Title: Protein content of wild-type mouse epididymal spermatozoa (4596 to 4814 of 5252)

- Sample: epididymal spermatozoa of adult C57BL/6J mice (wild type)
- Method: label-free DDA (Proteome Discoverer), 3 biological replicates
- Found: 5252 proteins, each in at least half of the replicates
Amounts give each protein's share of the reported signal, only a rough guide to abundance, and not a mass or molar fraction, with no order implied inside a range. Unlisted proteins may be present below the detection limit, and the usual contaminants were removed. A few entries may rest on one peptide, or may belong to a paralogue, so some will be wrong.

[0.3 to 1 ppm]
- 1700006A11Rik protein (1700006A11Rik)
- ATP-binding cassette, sub-family A member 2 (Abca2)
- ATP-binding cassette sub-family F member 2 (Abcf2)
- Abhydrolase domain containing 4 (Abhd4)
- Actin-related protein T1 (Actrt1)
- Beta-adducin (Add2)
- Adipose-secreted signaling protein (Adissp)
- Ferroptosis suppressor protein 1 (Aifm2)
- CD166 antigen (Alcam)
- Dol-P-Glc:Glc(2)Man(9)GlcNAc(2)-PP-Dol alpha-1,2-glucosyltransferase (Alg10b)
- Alpha-1,2-mannosyltransferase ALG9 (Alg9)
- Alpha-amylase 1 (Amy1)
- Ankyrin repeat domain-containing protein 49 (Ankrd49)
- ARB2 cotranscriptional regulator A (Arb2a)
- AT-rich interactive domain-containing protein 2 (Arid2)
- cAMP-regulated phosphoprotein 19 (Arpp19)
- ATP synthase mitochondrial F1 complex assembly factor 2 (Atpaf2)
- Antizyme inhibitor 2 (Azin2)
- Galactosylgalactosylxylosylprotein 3-beta-glucuronosyltransferase 3 (B3gat3)
- B9 domain-containing protein 1 (B9d1)
- BAR/IMD domain-containing adapter protein 2-like 1 (Baiap2l1)
- BBSome complex member BBS2 (Bbs2)
- Bridge-like lipid transfer protein family member 3B (Bltp3b)
- BCL2-related ovarian killer (Bok)
- Protein BUD31 homolog (Bud31)
- Adipolin (C1qtnf12)
- Voltage-dependent calcium channel subunit alpha-2/delta-1 (Cacna2d1)
- Calcium/calmodulin-dependent protein kinase type 1 (Camk1)
- Caspase-6 (Casp6)
- Coiled-coil and C2 domain-containing protein 1A (Cc2d1a)
- Vacuolar fusion protein CCZ1 homolog (Ccz1)
- CD151 antigen (Cd151)
- CD177 antigen (Cd177)
- ADP-ribosyl cyclase/cyclic ADP-ribose hydrolase 1 (Cd38)
- CD44 antigen (Cd44)
- CDC14 cell division cycle 14B (Cdc14b)
- Coiled-coil-helix-coiled-coil-helix domain-containing protein 5 (Chchd5)
- Calcium and integrin-binding family member 4 (Cib4)
- CDGSH iron sulfur domain 3 (Cisd3)
- CLIP associating protein 1 (Clasp1)
- H(+)/Cl(-) exchange transporter 5 (Clcn5)
- Claudin-7 (Cldn7)
- Conserved oligomeric Golgi complex subunit 4 (Cog4)
- Collagen alpha-1(I) chain (Col1a1)
- Collagen alpha-2(VI) chain (Col6a2)
- Crk-like protein (Crkl)
- Alpha-crystallin B chain (Cryab)
- Catenin alpha-3 (Ctnna3)
- Cytochrome P450, family 4, subfamily b, polypeptide 1 (Cyp4b1)
- ATP-dependent RNA helicase (Ddx18)
- Dehydrogenase/reductase SDR family member 13 (Dhrs13)
- DnaJ homolog subfamily C member 16 (Dnajc16)
- DnaJ heat shock protein family (Hsp40) member C25 (Dnajc25)
- Dipeptidase 2 (Dpep2)
- Double PHD fingers 2 (Dpf2)
- Estrogen receptor-binding fragment-associated gene 9 (Ebag9)
- EEF1A lysine methyltransferase 1 (Eef1akmt1)
- Eukaryotic translation initiation factor 2 subunit 3, Y-linked (Eif2s3y)
- Engulfment and cell motility protein 1 (Elmo1)
- Elongator complex protein 3 (Elp3)
- receptor protein-tyrosine kinase (Epha7)
- Ephrin type-B receptor 6 (Ephb6)
- ELKS/RAB6-interacting/CAST family member 1 (Erc1)
- Espin (Espn)
- Epithelial splicing regulatory protein 1 (Esrp1)
- Exocyst complex component 8 (Exoc8)
- Protein FAM91A1 (Fam91a1)
- Protein FAM98A (Fam98a)
- FERM, ARHGEF and pleckstrin domain-containing protein 1 (Farp1)
- Fc receptor, IgG, low affinity IIb (Fcgr2b)
- Protein flightless-1 homolog (Flii)
- Formin binding protein 4 (Fnbp4)
- Fibronectin type III domain containing 3A (Fndc3a)
- FYVE and coiled-coil domain-containing protein 1 (Fyco1)
- Polypeptide N-acetylgalactosaminyltransferase (Galnt18)
- Golgi-associated RAB2 interactor protein 5A (Garin5a)
- Beta-1,3-galactosyl-O-glycosyl-glycoprotein beta-1,6-N-acetylglucosaminyltransferase 4 (Gcnt4)
- GDP-D-glucose phosphorylase 1 (Gdpgp1)
- Gap junction beta-1 protein (Gjb1)
- Predicted gene 28269 (Gm28269)
- Guanine nucleotide-binding protein G(o) subunit alpha (Gnao1)
- General transcription factor II I (Gtf2i)
- Neuron-specific calcium-binding protein hippocalcin (Hpca)
- Heparan sulfate glucosamine 3-O-sulfotransferase 5 (Hs3st5)
- Intercellular adhesion molecule 1 (Icam1)
- Immunoglobulin lambda variable 2 (Iglv2)
- Inhibitor of kappaB kinase gamma (Ikbkg)
- Integrator complex subunit 3 (Ints3)
- Integrin alpha V (Itgav)
- Kinesin family member 14 (Kif14)
- Kelch-like protein 42 (Klhl42)
- LINE-1 type transposase domain-containing protein 1 (L1td1)
- L antigen family, member 3 (Lage3)
- Laminin subunit alpha-1 (Lama1)
- La ribonucleoprotein 1, translational regulator (Larp1)
- Leucine rich repeat containing 40 (Lrrc40)
- U6 snRNA-associated Sm-like protein LSm5 (Lsm5)
- Cell growth-regulating nucleolar protein (Lyar)
- Dual specificity mitogen-activated protein kinase kinase 4 (Map2k4)
- Mitogen-activated protein kinase 14 (Mapk14)
- Hepatocyte growth factor receptor (Met)
- Microfibril-associated glycoprotein 3 (Mfap3)
- Major facilitator superfamily domain containing 10 (Mfsd10)
- GATOR2 complex protein MIOS (Mios)
- DBH-like monooxygenase protein 2 (Moxd2)
- C-type mannose receptor 2 (Mrc2)
- Large ribosomal subunit protein mL42 (Mrpl42)
- Mucin 16 (Muc16)
- Myelin basic protein expression factor 2, repressor (Myef2)
- N-alpha-acetyltransferase 50 (Naa50)
- NAD kinase (Nadk)
- Ncbp2 antisense 2 (head to head) (Ncbp2as2)
- Protein NDRG1 (Ndrg1)
- Complex I intermediate-associated protein 30, mitochondrial (Ndufaf1)
- Nuclear transcription factor, X-box binding-like 1 (Nfxl1)
- Nischarin (Nisch)
- NADP-dependent oxidoreductase domain-containing protein 1 (Noxred1)
- Nurim (Nrm)
- Cytosolic Fe-S cluster assembly factor NUBP1 (Nubp1)
- Nucleoside diphosphate-linked moiety X motif 6 (Nudt6)
- Ubiquitin thioesterase otulin (Otulin)
- Polyadenylate binding protein-interacting protein 1 (Paip1)
- Paralemmin-1 (Palm)
- 4'-phosphopantetheine phosphatase (Pank4)
- Poly (ADP-ribose) polymerase family, member 3 (Parp3)
- Protein PAXX (Paxx)
- Protein polybromo-1 (Pbrm1)
- PEST proteolytic signal-containing nuclear protein (Pcnp)
- Phosphodiesterase (Pde2a)
- Peroxisomal biogenesis factor 26 (Pex26)
- Pleckstrin homology like domain, family B, member 2 (Phldb2)
- Peptidase inhibitor 16 (Pi16)
- Phosphatidylinositol 4-kinase type 2-alpha (Pi4k2a)
- Phospholipase A2, group IIC (Pla2g2c)
- Urokinase-type plasminogen activator (Plau)
- Pleckstrin homology domain containing, family A member 5 (Plekha5)
- Pleckstrin homology domain-containing family B member 2 (Plekhb2)
- Amidophosphoribosyltransferase (Ppat)
- Peptidyl-prolyl cis-trans isomerase G (Ppig)
- Protein phosphatase 1G (Ppm1g)
- Protein phosphatase 1 regulatory subunit 12C (Ppp1r12c)
- Serine/threonine-protein phosphatase (Ppp3cb)
- Palmitoyl-protein thioesterase 2 (Ppt2)
- U4/U6 small nuclear ribonucleoprotein Prp3 (Prpf3)
- Phosphatidylserine synthase 1 (Ptdss1)
- Tyrosine-protein phosphatase non-receptor type 4 (Ptpn4)
- Alpha-1,4 glucan phosphorylase (Pygm)
- Uncharacterized protein C8orf74 homolog (Q80ZQ3)
- Sulfhydryl oxidase 2 (Qsox2)
- Ras-related protein Rab-43 (Rab43)
- Ral GTPase activating protein, beta subunit (non-catalytic) (Ralgapb)
- Pre-mRNA-splicing factor RBM22 (Rbm22)
- Transcription factor p65 (Rela)
- All-trans-retinol 13,14-reductase (Retsat)
- RNA sensor RIG-I (Rigi)
- Regulator of microtubule dynamics protein 3 (Rmdn3)
- E3 ubiquitin-protein ligase RNF114 (Rnf114)
- Ring finger protein 128 (Rnf128)
- Regulation of nuclear pre-mRNA domain-containing protein 1B (Rprd1b)
- Ribosomal L1 domain-containing protein 1 (Rsl1d1)
- RWD domain-containing protein 1 (Rwdd1)
- Sterol regulatory element-binding protein cleavage-activating protein (Scap)
- Protein scribble homolog (Scrib)
- Succinate dehydrogenase assembly factor 2, mitochondrial (Sdhaf2)
- Splicing factor 3B subunit 4 (Sf3b4)
- Shootin-1 (Shtn1)
- Urea transporter 2 (Slc14a2)
- Solute carrier family 25, member 36 (Slc25a36)
- Sulfate transporter (Slc26a2)
- Equilibrative nucleoside transporter 1 (Slc29a1)
- High affinity copper uptake protein 1 (Slc31a1)
- Sugar transporter SWEET1 (Slc50a1)
- Sodium/hydrogen exchanger 1 (Slc9a1)
- Solute carrier organic anion transporter family member (Slco1a5)
- Solute carrier organic anion transporter family member 4C1 (Slco4c1)
- SWI/SNF complex subunit SMARCC1 (Smarcc1)
- Structural maintenance of chromosomes flexible hinge domain-containing protein 1 (Smchd1)
- Small integral membrane protein 24 (Smim24)
- Small integral membrane protein 8 (Smim8)
- Spermatogenesis associated 31 subfamily D, member 1C (Spata31d1c)
- Uncharacterized protein SPEM2 (Spem2)
- Sphingosine kinase 2 (Sphk2)
- Serine palmitoyltransferase 3 (Sptlc3)
- Squalene monooxygenase (Sqle)
- Suppressor of tumorigenicity 14 protein homolog (St14)
- Signal transducing adapter molecule 2 (Stam2)
- Signal transducer and transcription activator 6 (Stat6)
- Syntaxin-16 (Stx16)
- TBC1 domain family member 13 (Tbc1d13)
- Transcription elongation factor A (SII)-like 3 (Tceal3)
- THO complex subunit 3 (Thoc3)
- Tight junction protein 1 (Tjp1)
- Transketolase-like protein 2 (Tktl2)
- Transmembrane protein 201 (Tmem201)
- Transmembrane protein 267 (Tmem267)
- Transmembrane and ubiquitin-like domain-containing protein 1 (Tmub1)
- TOMM20-like protein 1 (Tomm20l)
- tRNA methyltransferase 10 homolog C (Trmt10c)
- Mitochondrial tRNA-specific 2-thiouridylase 1 (Trmu)
- Testis-specific serine kinase substrate (Tsks)
- Tetraspanin-31 (Tspan31)
- Translocator protein (Tspo)
- Tetratricopeptide repeat protein 39A (Ttc39a)
- Ubiquitin-conjugating enzyme E2 variant 1 (Ube2v1)
- Ubiquitin-protein ligase E3C (Ube3c)
- E3 ubiquitin-protein ligase (Ubr2)
- UDP-glucuronosyltransferase 1A6 (Ugt1a6)
- Ubiquitin carboxyl-terminal hydrolase (Usp19)
- Protein VAC14 homolog (Vac14)
- Intermembrane lipid transfer protein VPS13C (Vps13c)
- Vacuolar protein sorting-associated protein 26B (Vps26b)
- Vacuolar protein sorting-associated protein 53 homolog (Vps53)
- WD repeat-containing protein 5 (Wdr5)
- WD repeat domain 88 (Wdr88)
- Protein YIPF2 (Yipf2)
- Zinc finger and BTB domain-containing protein 20 (Zbtb20)
- Zinc finger CCCH domain-containing protein 15 (Zc3h15)
- Zinc finger protein 318 (Znf318)
- Zinc finger protein ZPR1 (Zpr1)